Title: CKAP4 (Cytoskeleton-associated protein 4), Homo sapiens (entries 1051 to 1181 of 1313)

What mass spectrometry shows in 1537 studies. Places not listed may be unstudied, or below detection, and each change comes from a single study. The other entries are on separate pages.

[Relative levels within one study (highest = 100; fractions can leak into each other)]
  foreskin fibroblasts 100, 2102Ep cells 21, embryonic stem cells 10
  fibroblastic foci 100, mature scar 49, lung alveoli 25
  Caco-2 cells membranes 100, SK-BR-3 cells membranes 64, PNT2 cells membranes 26
  HFE cells 100, MKN cells 26, NUGC cells 3
  iPSC-derived endothelial cells 100, HUVEC 83, induced pluripotent stem cells 14
  fractions of trophectoderm stem cells: nanovesicles 100, whole 36, extracellular vesicles 12
  SK-N-AS cells 100, CAL-33 cells 98, HEK293T cells 36, Jurkat cells 6
  stromal vascular fraction 100, white adipose tissue 46, adipocytes 25
  RPE1 cells 100, U2OS cells 48, HCT116 cells 24, HEK293T cells 19
  SNU-387 cells 100, Huh7 cells 88, SNU-182 cells 63, PLC/PRF/5 cells 53, down to HuH-1 cells 7
  LPS141 cells 100, A431 cells 85, BLM cells 79, SK-MEL-147 cells 75, down to Jurkat cells 4
  MM.1S cells extracellular vesicles 100, H929 cells extracellular vesicles 28
  SW1990 cells 100, PANC-1 cells 99, MIA PaCa-2 cells 67, HPAC cells 59, down to AsPC-1 cells 1
  HepG2 cells 100, GAMG cells 43, LNCaP cells 39, A549 cells 35, down to K562 cells 1
  SNU-387 cells 100, Huh7 cells 90, SNU-182 cells 64, PLC/PRF/5 cells 54, down to HuH-1 cells 7
  NCI-H1437 cells culture medium 100, NCI-H1975 cells culture medium 81, NCI-H23 cells culture medium 44
  astrocytes 100, GIN28 cells 75, GIN31 cells 47, GIN8 cells 37
  pancreatic stellate cells 100, PANC-1 and stellate cell co-culture 39
  KURAMOCHI cells 100, IGROV1 cells 84, SK-OV-3 cells 67, ES-2 cells 52, down to NIH:OVCAR-3 cells 29
  gastric tumor stroma 100, gastric tumor tissue 62, gastric tumor tissue immune cells 39
  NOMO-1 cells 100, K562 cells 4, MOLM-16 cells 4
  distal colon 100, proximal colon 91, terminal ileum 43
  fractions of HEK293T cells: REEP5-positive ER membrane vesicles 100, microsomes 10, whole 4
  fractions of HEK293T cells: SEC61b-positive ER membrane vesicles 100, microsomes 20, whole 7
  fractions of MDA-MB-231 cells: motile vesicles 100, large extracellular vesicles 72, blebbisomes 52, small extracellular vesicles 3

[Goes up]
  human 1BR3-hTERT immortalized fibroblasts | 6 Gy irradiation (48 h) vs untreated, in PBRM1 knockout cells | 1.4-fold (n=2)
  human 22Rv1 prostate cancer cells vs human RWPE-1 benign prostate epithelial cells | 22Rv1 prostate cancer cells vs benign RWPE-1 cells, both in MEM | 2.5-fold (n=3)
  human A673 Ewing sarcoma cells with doxycycline-inducible EWSR1-FLI1 shRNA | doxycycline-induced EWSR1-FLI1 knockdown vs untreated | 1.9-fold (n=3)
  adrenal gland tissue from children | adrenocortical tumour vs normal adrenal tissue | 1.6-fold (n=32)
  ascending colon biopsies from pediatric patients | Crohn's disease affected area vs control | 1.8-fold (n=32)
  ascending colon biopsies from pediatric patients | ulcerative colitis affected area vs control | 1.8-fold (n=30)
  human ASC/TERT1 adipose-derived mesenchymal stem cells carrying an empty vector | osteogenic induction for 14 days vs growth medium (day 0), mock control cells | 1.7-fold (n=3)
  primary B cells isolated from human peripheral blood and cultured | EBV infection (28 days) vs uninfected | 1.8-fold (n=3)
  chromatin fraction of human BLaER1 cells | ML-792 (SUMOi) vs DMSO, 24 h after induction | 1.7-fold (n=3)
  sorted CD14++CD16- classical blood monocytes of adults | ARDS vs healthy control | 1.8-fold (n=4)
  human bone marrow-derived mesenchymal stromal cells expanded in culture | adipogenic differentiation (14 days) vs undifferentiated | 1.7-fold (n=5)
  extracellular vesicles released by primary human brain microvascular endothelial cells grown in culture | 50 µM morphine (24 h) vs untreated | 1.7-fold (n=3)
  surgically resected breast tissue from patients with triple-negative breast cancer | triple-negative breast tumor vs matched adjacent non-tumor tissue | 1.7-fold (n=9)
  human Calu-3 lung adenocarcinoma cells | alpha variant SARS-CoV-2 (7 days) vs not infected | 1.4-fold (n=3)
  human CD4+ T cells infected in vitro with wild-type HIV-1 | tazemetostat vs DMSO, wild-type HIV-1 infection | 2.5-fold (n=6)
  brain microvessels isolated from post-mortem human cortex | development group (neonates and infants) vs children and adults | 2.1-fold (n=10)
  human cerebral organoids derived from stem cells | day 25 vs day 0 of differentiation | 1.8-fold (n=4)
  human cerebral organoids derived from stem cells | day 43 vs day 0 of differentiation | 1.3-fold (n=4)
  cultured human cells | STM METTL3 inhibitor vs DMSO | 1.5-fold (n=4)
  embryoid bodies differentiated from human hi12 iPSCs vs human hi12 induced pluripotent stem cells | embryoid bodies vs iPSCs | 1.8-fold (n=3)
  embryoid bodies differentiated from human H9 embryonic stem cells vs human H9 embryonic stem cells | embryoid body differentiation vs undifferentiated stem cells | 1.4-fold (n=3)
  pan-cytokeratin-positive keratinocytes laser-microdissected from FFPE skin biopsies of people | toxic epidermal necrolysis vs healthy skin | 1.8-fold (n=5)
  human EW-1 Ewing sarcoma cells with doxycycline-inducible EWSR1-FLI1 shRNA | doxycycline-induced EWSR1-FLI1 knockdown vs untreated | 2.1-fold (n=3)
  human HEK293 Flp-In T-REx cells | ATP5MG-tFT expression vs no fusion protein | 1.8-fold (n=4)
  human HEK293 Flp-In T-REx cells | ATP5MG-tFT vs ILE-Deg-tFT expression | 1.5-fold (n=4)
  CD34-positive hematopoietic stem cells from mobilized peripheral blood of healthy donors, expanded in vitro | 14 days on 3D PDMS scaffolds vs day 0 | 2.3-fold (n=4)
  human induced pluripotent stem cells undergoing hepatogenic differentiation | day 12 of hepatogenic differentiation vs day 0 undifferentiated | 4.7-fold (n=4)
  human induced pluripotent stem cells undergoing hepatogenic differentiation | day 12 of HC3X differentiation vs day 0 undifferentiated | 3.1-fold (n=4)
  human induced pluripotent stem cells undergoing hepatogenic differentiation | day 20 of HC3X differentiation vs day 0 undifferentiated | 3.5-fold (n=4)
  human HT-1080 fibrosarcoma cells | RSL3 vs vehicle (DMSO) | 1.4-fold (n=3)
  human HT-29 colorectal adenocarcinoma cells | 25 µM mitragynine (24 h) vs DMSO vehicle | 1.6-fold (n=5)
  human HT-29 colorectal adenocarcinoma cells | 50 µM mitragynine (24 h) vs DMSO vehicle | 1.9-fold (n=5)
  human hTERT RPE-1 retinal pigment epithelial cells | ionizing radiation-induced senescence vs proliferating cells | 1.9-fold (n=4)
  human Huh7 hepatoma cells | MERS-CoV infection (24 h) vs mock | 1.6-fold (n=3)
  polysomes isolated from human Huh7 cells | poliovirus (3 h) vs mock | 2-fold (n=3)
  polysomes isolated from human Huh7 cells | poliovirus (4 h) vs mock | 1.8-fold (n=3)
  proliferative early-passage human IMR90 lung fibroblasts | Inflachromene (5 days) vs untreated | 1.6-fold (n=3)
  induced hepatocytes differentiated from human iPSCs in culture vs human induced pluripotent stem cells | induced hepatocytes vs iPSCs, both control | 3.3-fold (n=5)
  human hiPSC-derived Ngn2-induced neurons vs human hiPSCs | Ngn2-induced neurons (18 days) vs hiPSCs | 2.3-fold (n=2)
  H9 human embryonic stem cells differentiating into induced neurons by NGN2 induction | day 4 vs day 0 of neuronal differentiation | 1.5-fold (n=2)
  H9 human embryonic stem cells differentiating into induced neurons by NGN2 induction | day 6 vs day 0 of neuronal differentiation | 2.1-fold (n=2)
  H9 human embryonic stem cells differentiating into induced neurons by NGN2 induction | day 8 vs day 0 of neuronal differentiation | 2.2-fold (n=2)
  H9 human embryonic stem cells differentiating into induced neurons by NGN2 induction | day 10 vs day 0 of neuronal differentiation | 2.3-fold (n=2)
  H9 human embryonic stem cells differentiating into induced neurons by NGN2 induction | day 12 vs day 0 of neuronal differentiation | 2.4-fold (n=2)
  human iPSC-derived NGN2-induced glial-free excitatory neurons (igNeurons) differentiated from iPSCs | 9 days of differentiation vs undifferentiated iPSCs | 1.7-fold (n=3)
  human iPSC-derived NGN2-induced glial-free excitatory neurons (igNeurons) differentiated from iPSCs | day 15 vs day 9 of differentiation | 1.6-fold (n=3)
  human iPSC-derived NGN2-induced glial-free excitatory neurons (igNeurons) differentiated from iPSCs | day 40 neurons vs undifferentiated iPSCs | 2.5-fold (n=3)
  human iPSC-derived cells carrying doxycycline-inducible NGN2, cultured feeder-free | day 14 of neuronal induction vs undifferentiated iPSCs | 1.8-fold (n=3)
  infrarenal abdominal aorta tissue from human adults | aneurysm tissue without thrombus vs control aorta | 1.9-fold (n=5)
  laser-microdissected inner epidermis (excluding stratum corneum) of human skin biopsies | lesional vs non-lesional skin of psoriasis patients | 1.7-fold (n=8)
  laser-microdissected inner epidermis (excluding stratum corneum) of human skin biopsies | lesional psoriasis skin vs healthy control skin | 2-fold (n=8)
  small extracellular vesicles from the supernatant of human iPSC-derived astrocytes | JC polyomavirus infection (day 14) vs mock infection | 1.6-fold (n=4)
  small extracellular vesicles from the supernatant of human iPSC-derived astrocytes | JC polyomavirus infection (day 21) vs mock infection | 1.8-fold (n=4)
  small extracellular vesicles from the supernatant of human iPSC-derived astrocytes | JC polyomavirus infection (day 28) vs mock infection | 2-fold (n=4)
  small extracellular vesicles from the supernatant of human iPSC-derived astrocytes | TNFα and IL-1β stimulation (14 days) vs unstimulated | 2.5-fold (n=5)
  human iPSC-derived cardiomyocytes | day 60 vs day 5 of maturation, cTnC D65A mutant | 1.9-fold (n=3)
  human iPSC-derived endothelial cells vs human induced pluripotent stem cells | iPSC-derived endothelial cells (day 21) vs undifferentiated iPSCs | 7.5-fold (n=3)
  human induced pluripotent stem cells differentiated into keratinocytes in culture | day 17 of differentiation vs day 0 | 3-fold (n=5)
  human KOLF2.1J iPSCs differentiated into neurons in culture | day 7 of neuronal differentiation vs undifferentiated iPSCs | 1.7-fold (n=5)
  human KOLF2.1J iPSCs differentiated into neurons in culture | day 10 of neuronal differentiation vs undifferentiated iPSCs | 1.7-fold (n=5)
  human KOLF2.1J iPSCs differentiated into neurons in culture | day 14 of neuronal differentiation vs undifferentiated iPSCs | 2-fold (n=5)
  human KOLF2.1J iPSCs differentiated into neurons in culture | day 21 of neuronal differentiation vs undifferentiated iPSCs | 2.1-fold (n=5)
  human KOLF2.1J iPSCs differentiated into neurons in culture | day 28 of neuronal differentiation vs undifferentiated iPSCs | 2-fold (n=5)
  human Ff-I01 iPSCs differentiated into hepatocyte-like cells in 2D culture | day 4 of differentiation vs day 0 iPSCs | 2.7-fold (n=2)
  human Ff-I01 iPSCs differentiated into hepatocyte-like cells in 2D culture | day 7 of differentiation vs day 0 iPSCs | 3.1-fold (n=3)
  human Ff-I01 iPSCs differentiated into hepatocyte-like cells in 2D culture | day 9 of differentiation vs day 0 iPSCs | 3.4-fold (n=3)
  human Ff-I01 iPSCs differentiated into hepatocyte-like cells in 2D culture | day 11 of differentiation vs day 0 iPSCs | 5.6-fold (n=3); this study has 3 more such comparisons
  human K029A melanoma cells | chronic BRAF-inhibitor resistant vs parental, both DMSO-treated | 2.1-fold (n=3)
  liver tissue from patients with hepatocellular carcinoma | hepatocellular carcinoma tumor vs adjacent non-tumor tissue | 1.7-fold (n=124)
  liver tissue of hepatocellular carcinoma patients | hepatocellular carcinoma tumor vs matched adjacent non-tumor tissue | 1.8-fold (n=8)
  immune cell-depleted cell pellets (tumor, hepatocyte and stromal cells) from liver tissue of patients with hepatocellular carcinoma | hepatocellular carcinoma tumor vs adjacent non-tumorous liver | 2.3-fold (n=29)
  RIPA-soluble protein fraction of human liver tissue | severe alcohol-related hepatitis vs healthy liver | 2-fold (n=11)
  RIPA-insoluble protein fraction of human liver tissue | severe alcohol-related hepatitis vs healthy liver | 2.4-fold (n=11)
  RIPA-insoluble protein fraction of human liver tissue | severe alcohol-related hepatitis vs alcohol-related cirrhosis | 1.7-fold (n=11)
  human LNCaP prostate cancer cells vs human RWPE-1 benign prostate epithelial cells | LNCaP prostate cancer cells vs benign RWPE-1 cells, both in MEM | 2.4-fold (n=3)
  human LNCaP cells grown in charcoal-stripped serum medium | 10 nM R1881 vs ethanol vehicle | 1.6-fold (n=3)
  human LNCaP cells | compound T (48 h) vs DMSO | 1.6-fold (n=3)
  human LUHMES cells differentiated towards neurons in culture | day 15 of differentiation vs day 0, wild type | 2.7-fold (n=3)
  surgically resected lung tissue from lung adenocarcinoma patients | lung adenocarcinoma vs matched adjacent normal lung | 2.2-fold (n=22)
  lung tissue of non-small cell lung cancer patients | lung tumor vs normal tumor-adjacent tissue | 1.6-fold (n=25)
  airway cells laser-microdissected from human lung tissue sections | fibrotic honeycomb airways vs fibrotic uninvolved airways | 1.6-fold (n=10)
  primary non-small cell lung tumours from patients | squamous cell carcinoma vs adenocarcinoma | 1.9-fold (n=24)
  human MCF10A cells | TGF-β1 (10 days) vs untreated | 2.2-fold (n=2)
  human MCF7 breast cancer cells | STARD7 shRNA knockdown vs control shRNA | 1.7-fold (n=3)
  human MCF7 breast cancer cells | tamoxifen-resistant (TAMR) vs parental, both serum-starved and unstimulated | 2.5-fold (n=3)
  human MCF7 breast cancer cells | tamoxifen-resistant (TAMR) cells with 4-hydroxytamoxifen vs parental cells in normal medium | 2-fold (n=3)
  human MDA-MB-231 breast cancer cells | palbociclib (7 days) vs DMSO, in serum-containing medium | 2.5-fold (n=2)
  human MDA-MB-231 breast cancer cells | palbociclib (7 days) vs DMSO, serum-free medium for the last 24 h | 2.5-fold (n=3)
  serum-free culture medium of human MDA-MB-231 breast cancer cells | palbociclib (7 days) vs DMSO | 1.7-fold (n=3)
  human MHH-ES-1 Ewing sarcoma cells with doxycycline-inducible EWSR1-FLI1 shRNA | doxycycline-induced EWSR1-FLI1 knockdown vs untreated | 1.5-fold (n=3)
  in vitro polarized macrophages derived from blood monocytes of healthy donors | M1 polarization (LPS + IFN-gamma) vs M2 polarization (IL-4 + IL-13) | 3.5-fold (n=3)
  monocyte-derived myeloid cells from healthy human blood donors | CAF-induced MDSC vs immature dendritic cells | 2.8-fold (n=3)
  primary human nasal epithelial cells differentiated at air-liquid interface | SARS-CoV-2 infection (72 h) vs mock infection | 1.3-fold (n=6)
  neural progenitor cells differentiated from human induced pluripotent stem cells vs human induced pluripotent stem cells | neural progenitor cells vs pluripotent stem cells | 2.2-fold (n=6)
  3D neural stem cell spheroids derived from human SBAD2 iPSCs by neural induction vs human SBAD2 induced pluripotent stem cells | day 21 neural stem cells vs day 0 iPSCs | 2.2-fold (n=5)
  human OCI-Ly18 diffuse large B cell lymphoma cells | DOT1L inhibitor plus EZH2 inhibitor vs DMSO | 1.6-fold (n=4)
  human OCI-Ly8 diffuse large B cell lymphoma cells | DOT1L inhibitor plus EZH2 inhibitor vs DMSO | 1.5-fold (n=4)
  human OMM2.5 uveal melanoma cells expressing Cas9 with a doxycycline-inducible CDS2 sgRNA | doxycycline-induced CDS2 knockout vs DMSO vehicle | 1.4-fold (n=3)
  human PANC-1 pancreatic cancer cells | RMC-7977 (168 h) vs DMSO | 1.5-fold (n=3)
  human PaTu-8902 pancreatic cancer cells | 500 nM brequinar (7 days) vs DMSO | 1.3-fold (n=3)
  human PaTu-8988T pancreatic cancer cells | 5 uM brequinar (24 h) vs DMSO | 1.3-fold (n=3)
  human PC3 prostate cancer cells vs human RWPE-1 benign prostate epithelial cells | PC3 prostate cancer cells vs benign RWPE-1 cells, both in MEM | 4.2-fold (n=3)
  laser-microdissected cells from formalin-fixed prostate tissue of a patient with signet ring cell carcinoma | signet ring carcinoma cells vs non-cancerous epithelial cells | 1.8-fold (n=3)
  human RD-ES Ewing sarcoma cells with doxycycline-inducible EWSR1-FLI1 shRNA | doxycycline-induced EWSR1-FLI1 knockdown vs untreated | 1.8-fold (n=3)
  human ReNcell neural stem cells differentiated into neurons | day 8 vs day 0 of neuronal induction, 2D culture | 1.6-fold (n=2)
  human ReNcell neural stem cells differentiated into neurons | day 18 vs day 0 of neuronal induction, 2D culture | 1.4-fold (n=2)